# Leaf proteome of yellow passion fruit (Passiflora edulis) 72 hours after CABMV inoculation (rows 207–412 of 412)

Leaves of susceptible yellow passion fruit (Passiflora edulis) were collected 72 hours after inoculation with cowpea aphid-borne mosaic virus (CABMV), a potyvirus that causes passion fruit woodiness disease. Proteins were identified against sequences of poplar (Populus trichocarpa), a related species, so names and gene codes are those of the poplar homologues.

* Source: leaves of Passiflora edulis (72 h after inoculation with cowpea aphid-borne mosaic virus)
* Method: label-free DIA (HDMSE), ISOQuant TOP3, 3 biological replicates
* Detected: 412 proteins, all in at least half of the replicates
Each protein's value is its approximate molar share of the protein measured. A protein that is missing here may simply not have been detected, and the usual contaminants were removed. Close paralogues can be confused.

* POPTR_012G134900v3 – Uncharacterized protein — 0.095%
* POPTR_004G210000v3 – Uncharacterized protein — 0.094%
* POPTR_004G204300v3 – Isopropylmalate dehydrogenase-like domain-containing protein — 0.094%
* POPTR_013G043000v3 – Uncharacterized protein — 0.09%
* POPTR_015G098600v3 – Uncharacterized protein — 0.09%
* POPTR_002G252900v3 – Uncharacterized protein — 0.088%
* POPTR_010G153500v3 – S-adenosylmethionine synthase — 0.087%
* POPTR_006G100500v3 – PdxS/SNZ N-terminal domain-containing protein — 0.086%
* POPTR_003G112900v3 – Uncharacterized protein — 0.085%
* POPTR_005G010300v3 – Uncharacterized protein — 0.084%
* POPTR_006G130900v3 – Elongation factor 1-alpha — 0.084%
* POPTR_005G108100v3 – Aconitate hydratase — 0.084%
* POPTR_007G065700v3 – Uncharacterized protein — 0.083%
* POPTR_002G012000v3 – Uncharacterized protein — 0.082%
* POPTR_004G074900v3 – Isocitrate dehydrogenase — 0.082%
* POPTR_004G175800v3 – Uncharacterized protein — 0.081%
* POPTR_013G006100v3 – Uncharacterized protein — 0.081%
* POPTR_004G074400v3 – UTP--glucose-1-phosphate uridylyltransferase — 0.078%
* POPTR_013G085700v3 – 4-hydroxy-4-methyl-2-oxoglutarate aldolase — 0.078%
* POPTR_001G456800v3 – Thioredoxin reductase — 0.077%
* POPTR_011G023900v3 – Uncharacterized protein — 0.076%
* POPTR_008G031700v3 – Uncharacterized protein — 0.076%, detected in 2 of 3
* POPTR_012G096400v3 – Translation elongation factor EF1B beta/delta subunit guanine nucleotide exchange domain-containing protein — 0.076%, detected in 2 of 3
* POPTR_015G111000v3 – Glutamate dehydrogenase — 0.075%
* POPTR_011G052700v3 – Ketol-acid reductoisomerase — 0.075%
* POPTR_007G069600v3 – Uncharacterized protein — 0.074%, detected in 2 of 3
* POPTR_015G041600v3 – Uncharacterized protein — 0.074%
* POPTR_011G122400v3 – NADPH-protochlorophyllide oxidoreductase — 0.073%
* POPTR_001G162900v3 – Proteasome subunit alpha type — 0.073%
* POPTR_003G173900v3 – Uncharacterized protein — 0.072%
* POPTR_002G013700v3 – Uncharacterized protein — 0.072%
* POPTR_008G055500v3 – Uncharacterized protein — 0.072%
* POPTR_009G125100v3 – Uncharacterized protein — 0.071%, detected in 2 of 3
* POPTR_001G015500v3 – Lipoxygenase — 0.07%
* POPTR_004G142300v3 – Peptidase M16C associated domain-containing protein — 0.07%
* POPTR_009G103700v3 – Uncharacterized protein — 0.069%
* POPTR_006G078200v3 – Uncharacterized protein — 0.069%
* POPTR_012G017600v3 – Uncharacterized protein — 0.069%
* POPTR_015G041300v3 – Glycoside hydrolase — 0.068%
* POPTR_001G286900v3 – Uncharacterized protein — 0.066%
* POPTR_008G042700v3 – Uncharacterized protein — 0.065%
* POPTR_008G056300v3 – Uncharacterized protein — 0.065%
* POPTR_T081100v3 – Uncharacterized protein — 0.065%
* POPTR_001G403300v3 – NADPH-protochlorophyllide oxidoreductase — 0.062%
* POPTR_014G171800v3 – Glucose-1-phosphate adenylyltransferase — 0.062%
* POPTR_001G285500v3 – Heat shock 70 kDa protein, mitochondrial — 0.061%
* POPTR_T059200v3 – Glutamate decarboxylase — 0.061%
* POPTR_003G190800v3 – Uncharacterized protein — 0.06%
* POPTR_001G060200v3 – Peptidyl-prolyl cis-trans isomerase — 0.06%
* POPTR_009G085100v3 – Tubulin alpha chain — 0.057%
* POPTR_018G049100v3 – Uncharacterized protein — 0.055%, detected in 2 of 3
* POPTR_002G234000v3 – NADP-dependent oxidoreductase domain-containing protein — 0.055%
* A9PHJ4 – 14-3-3 domain-containing protein — 0.055%
* POPTR_014G049400v3 – Uncharacterized protein — 0.054%, detected in 2 of 3
* POPTR_009G009300v3 – Uncharacterized protein — 0.054%
* POPTR_008G105300v3 – Uncharacterized protein — 0.053%
* POPTR_003G129500v3 – Uncharacterized protein — 0.053%
* POPTR_002G239700v3 – Photosystem I reaction center subunit XI, chloroplastic — 0.053%, detected in 2 of 3
* POPTR_010G224300v3 – Uncharacterized protein — 0.052%
* POPTR_011G007600v3 – Uncharacterized protein — 0.052%
* POPTR_001G253300v3 – Uncharacterized protein — 0.051%
* POPTR_002G009800v3 – Catalase — 0.051%
* POPTR_012G036200v3 – Succinate--CoA ligase — 0.051%
* POPTR_010G065100v3 – Aconitase/3-isopropylmalate dehydratase large subunit alpha/beta/alpha domain-containing protein — 0.05%
* POPTR_014G079900v3 – Uncharacterized protein — 0.05%, detected in 2 of 3
* POPTR_014G022800v3 – D-3-phosphoglycerate dehydrogenase — 0.049%
* POPTR_015G112900v3 – Uncharacterized protein — 0.049%
* POPTR_001G320500v3 – Uncharacterized protein — 0.049%
* POPTR_006G083100v3 – Uncharacterized protein — 0.049%
* POPTR_008G058500v3 – Ribulose bisphosphate carboxylase/oxygenase activase, chloroplastic — 0.048%
* POPTR_011G152200v3 – Starch synthase, chloroplastic/amyloplastic — 0.048%, detected in 2 of 3
* POPTR_001G042600v3 – Uncharacterized protein — 0.046%
* POPTR_001G466000v3 – Uncharacterized protein — 0.045%
* POPTR_003G161900v3 – Uncharacterized protein — 0.045%
* POPTR_014G032900v3 – MPN domain-containing protein — 0.043%
* POPTR_018G145200v3 – Ribosomal protein L12 — 0.043%, detected in 2 of 3
* POPTR_006G038400v3 – Uncharacterized protein — 0.043%
* POPTR_001G010800v3 – Formate--tetrahydrofolate ligase — 0.043%, detected in 2 of 3
* POPTR_008G167400v3 – NADP-dependent oxidoreductase domain-containing protein — 0.041%
* POPTR_003G184000v3 – Heat shock 70 kDa protein — 0.041%
* POPTR_015G070600v3 – Uncharacterized protein — 0.041%
* POPTR_008G020200v3 – argininosuccinate synthase — 0.041%, detected in 2 of 3
* POPTR_006G236500v3 – Malic enzyme — 0.041%
* POPTR_003G113500v3 – Elongation factor G, mitochondrial — 0.04%
* POPTR_008G038100v3 – Uncharacterized protein — 0.04%
* POPTR_008G159400v3 – MPBQ/MBSQ family SAM-binding methyltransferase profile domain-containing protein — 0.04%, detected in 2 of 3
* POPTR_001G015400v3 – Lipoxygenase — 0.04%
* POPTR_016G086500v3 – Uncharacterized protein — 0.039%
* POPTR_014G138100v3 – Elongation factor Tu — 0.039%
* A9PHQ2 – Clp R domain-containing protein — 0.039%
* POPTR_012G088200v3 – Cell division cycle protein 48 homolog — 0.038%
* POPTR_016G003400v3 – Uncharacterized protein — 0.037%
* POPTR_009G040200v3 – Tubulin beta chain — 0.037%
* POPTR_009G152800v3 – Uncharacterized protein — 0.037%
* POPTR_013G102800v3 – NADH:flavin oxidoreductase/NADH oxidase N-terminal domain-containing protein — 0.036%
* POPTR_011G150700v3 – Uncharacterized protein — 0.035%
* POPTR_001G051700v3 – dihydroxy-acid dehydratase — 0.035%
* POPTR_010G117900v3 – Fructose-bisphosphate aldolase — 0.035%
* POPTR_004G117800v3 – UDP-arabinopyranose mutase — 0.034%, detected in 2 of 3
* POPTR_004G075200v3 – Glutamate decarboxylase — 0.034%
* POPTR_010G038400v3 – Uncharacterized protein — 0.034%, detected in 2 of 3
* POPTR_008G132500v3 – phosphoglucomutase (alpha-D-glucose-1,6-bisphosphate-dependent) — 0.033%, detected in 2 of 3
* POPTR_004G089300v3 – Uncharacterized protein — 0.033%, detected in 2 of 3
* POPTR_005G157700v3 – Uncharacterized protein — 0.032%
* POPTR_003G040800v3 – Uncharacterized protein — 0.032%
* POPTR_009G079700v3 – Heat shock 70 kDa protein, mitochondrial — 0.032%
* POPTR_009G146000v3 – NADP-dependent oxidoreductase domain-containing protein — 0.032%, detected in 2 of 3
* POPTR_003G181200v3 – 40S ribosomal protein S12 — 0.032%
* POPTR_001G087500v3 – Uncharacterized protein — 0.031%
* POPTR_003G055800v3 – Uncharacterized protein — 0.031%
* POPTR_008G192500v3 – Pyruvate dehydrogenase E1 component subunit alpha — 0.031%, detected in 2 of 3
* POPTR_013G040600v3 – NAD-dependent epimerase/dehydratase domain-containing protein — 0.03%
* POPTR_005G053000v3 – Uncharacterized protein — 0.03%
* POPTR_012G070600v3 – DUF1118 domain-containing protein — 0.03%, detected in 2 of 3
* POPTR_009G013400v3 – Uncharacterized protein — 0.03%
* POPTR_005G123900v3 – Succinate dehydrogenase [ubiquinone] flavoprotein subunit, mitochondrial — 0.029%
* POPTR_002G069000v3 – Fructose-1,6-bisphosphatase, cytosolic — 0.029%
* POPTR_008G067300v3 – Chlorophyll a-b binding protein, chloroplastic — 0.029%
* POPTR_017G059400v3 – Adenosylhomocysteinase — 0.029%
* POPTR_002G066200v3 – Uncharacterized protein — 0.028%, detected in 2 of 3
* POPTR_008G102800v3 – Uncharacterized protein — 0.028%, detected in 2 of 3
* POPTR_019G048900v3 – Uroporphyrinogen decarboxylase — 0.027%
* POPTR_012G095300v3 – adenylate kinase — 0.027%, detected in 2 of 3
* POPTR_015G092800v3 – adenylate kinase — 0.027%, detected in 2 of 3
* POPTR_015G080600v3 – Cell division cycle protein 48 homolog — 0.027%
* POPTR_008G002500v3 – Pyruvate kinase — 0.027%, detected in 2 of 3
* POPTR_004G014800v3 – F-ATPase gamma subunit — 0.026%, detected in 2 of 3
* TUB16 – Beta-tubulin — 0.026%
* POPTR_008G135700v3 – Uncharacterized protein — 0.026%, detected in 2 of 3
* POPTR_005G098100v3 – Tr-type G domain-containing protein — 0.025%
* POPTR_017G102000v3 – malate dehydrogenase — 0.025%
* POPTR_006G253100v3 – RNA helicase — 0.025%
* POPTR_007G009100v3 – Malate dehydrogenase — 0.025%
* POPTR_017G029000v3 – Uncharacterized protein — 0.024%
* POPTR_010G254900v3 – Pyruvate kinase — 0.024%, detected in 2 of 3
* POPTR_004G054200v3 – Malate dehydrogenase — 0.023%
* POPTR_017G001200v3 – Guanosine nucleotide diphosphate dissociation inhibitor — 0.022%, detected in 2 of 3
* POPTR_007G146600v3 – Guanosine nucleotide diphosphate dissociation inhibitor — 0.022%, detected in 2 of 3
* POPTR_017G099100v3 – UDP-arabinopyranose mutase — 0.022%
* POPTR_004G013200v3 – Uncharacterized protein — 0.022%, detected in 2 of 3
* POPTR_008G113700v3 – 6-phosphogluconate dehydrogenase, decarboxylating — 0.022%
* POPTR_T017600v3 – 6-phosphogluconate dehydrogenase, decarboxylating — 0.022%
* POPTR_006G031000v3 – 26S proteasome regulatory subunit 6B homolog — 0.022%
* POPTR_006G125500v3 – Uncharacterized protein — 0.022%
* SuSy1 – Sucrose synthase — 0.022%
* A9P9L3 – fructose-bisphosphate aldolase — 0.022%
* POPTR_015G038800v3 – Tubulin beta chain — 0.022%
* POPTR_013G055600v3 – Uncharacterized protein — 0.021%
* POPTR_010G210200v3 – Uncharacterized protein — 0.021%, detected in 2 of 3
* POPTR_003G004000v3 – Uncharacterized protein — 0.021%, detected in 2 of 3
* POPTR_018G053700v3 – Uncharacterized protein — 0.021%
* POPTR_005G115300v3 – Histone H4 — 0.02%
* A9PGE4 – 3-hydroxyacyl-[acyl-carrier-protein] dehydratase — 0.02%
* POPTR_011G063400v3 – Mg-protoporphyrin IX chelatase — 0.019%, detected in 2 of 3
* POPTR_007G129700v3 – fructokinase — 0.019%
* POPTR_006G123200v3 – S-adenosylmethionine synthase — 0.019%
* POPTR_008G100000v3 – Uncharacterized protein — 0.019%, detected in 2 of 3
* POPTR_003G004700v3 – Uncharacterized protein — 0.018%
* POPTR_014G154500v3 – Uncharacterized protein — 0.017%
* POPTR_009G099300v3 – Polyadenylate-binding protein — 0.017%
* POPTR_001G304000v3 – Polyadenylate-binding protein — 0.017%
* POPTR_002G215900v3 – Elongation factor Tu — 0.017%
* POPTR_016G091600v3 – Cell division cycle protein 48 homolog — 0.016%
* POPTR_009G133800v3 – Proteasome subunit alpha type — 0.016%
* POPTR_009G153900v3 – Uncharacterized protein — 0.016%
* POPTR_005G140800v3 – Uncharacterized protein — 0.016%, detected in 2 of 3
* POPTR_008G112700v3 – Uncharacterized protein — 0.016%
* POPTR_005G015100v3 – Uncharacterized protein — 0.016%, detected in 2 of 3
* POPTR_006G260200v3 – Aspartate aminotransferase — 0.015%
* POPTR_008G013700v3 – Glycoside hydrolase family 3 N-terminal domain-containing protein — 0.015%
* POPTR_011G079700v3 – 3-oxoacyl-[acyl-carrier-protein] synthase — 0.015%, detected in 2 of 3
* POPTR_005G241100v3 – Uncharacterized protein — 0.015%, detected in 2 of 3
* POPTR_001G095800v3 – 6-phosphogluconate dehydrogenase, decarboxylating — 0.014%
* POPTR_004G195300v3 – T-complex protein 1 subunit eta — 0.014%
* POPTR_016G025500v3 – Uncharacterized protein — 0.014%, detected in 2 of 3
* POPTR_005G083100v3 – Uncharacterized protein — 0.014%, detected in 2 of 3
* POPTR_002G186300v3 – Protoporphyrinogen oxidase — 0.013%
* POPTR_015G065900v3 – Uncharacterized protein — 0.013%, detected in 2 of 3
* POPTR_006G216600v3 – Uncharacterized protein — 0.013%, detected in 2 of 3
* POPTR_002G214100v3 – Uncharacterized protein — 0.012%, detected in 2 of 3
* POPTR_004G085400v3 – Uncharacterized protein — 0.012%, detected in 2 of 3
* POPTR_010G171600v3 – Phosphoglycerate kinase — 0.012%
* POPTR_012G068800v3 – Geranylgeranyl diphosphate reductase, chloroplastic — 0.011%, detected in 2 of 3
* POPTR_010G162800v3 – Eukaryotic translation initiation factor 5A — 0.011%, detected in 2 of 3
* POPTR_002G234300v3 – Uncharacterized protein — 0.011%
* POPTR_010G218600v3 – Elongation factor 1-alpha — 0.01%
* POPTR_014G164900v3 – Uncharacterized protein — 0.0099%
* A9PFR8 – Glycoside hydrolase — 0.0098%
* POPTR_001G383500v3 – Uncharacterized protein — 0.0097%
* POPTR_001G371900v3 – Ferredoxin--NADP reductase, chloroplastic — 0.0094%
* POPTR_005G040700v3 – Histone H2A — 0.0086%, detected in 2 of 3
* POPTR_009G056900v3 – 40S ribosomal protein S8 — 0.0084%, detected in 2 of 3
* POPTR_002G082300v3 – Delta-aminolevulinic acid dehydratase — 0.0083%, detected in 2 of 3
* POPTR_002G220200v3 – AAA+ ATPase domain-containing protein — 0.0082%
* METK5 – S-adenosylmethionine synthase 5 — 0.0074%
* POPTR_015G062100v3 – Ribulose-phosphate 3-epimerase — 0.0072%, detected in 2 of 3
* POPTR_007G011200v3 – Uncharacterized protein — 0.0068%, detected in 2 of 3
* POPTR_008G107600v3 – dihydrolipoyl dehydrogenase — 0.0065%, detected in 2 of 3
* POPTR_001G004600v3 – Tubulin alpha chain — 0.0053%
* POPTR_011G098600v3 – Uncharacterized protein — 0.0046%, detected in 2 of 3
* POPTR_0018s14250g – Biotin carboxylase 2, chloroplastic — 0.0038%
* POPTR_012G080900v3 – Uncharacterized protein — 0.0029%, detected in 2 of 3
* POPTR_017G108200v3 – Uncharacterized protein — 0.0026%, detected in 2 of 3
* POPTR_008G144100v3 – AAA+ ATPase domain-containing protein — 0.0026%, detected in 2 of 3
* POPTR_001G040100v3 – Uncharacterized protein — 0.0024%
* POPTR_017G146600v3 – Histidine kinase/HSP90-like ATPase domain-containing protein — 0.0018%